## BV898_00037 Titin, Hypsibius exemplaris [A0A1W0XEJ9]

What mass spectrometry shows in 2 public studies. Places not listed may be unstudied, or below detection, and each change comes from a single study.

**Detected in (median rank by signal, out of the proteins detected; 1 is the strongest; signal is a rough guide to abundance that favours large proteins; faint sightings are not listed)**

* whole body — #490 of 2000 (1 study)
* whole organism — #790 of 2700 (1 study)

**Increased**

* whole adult Hypsibius exemplaris tardigrades | 500 Gy gamma irradiation with 18 h recovery vs untreated | 1.6x (n=3)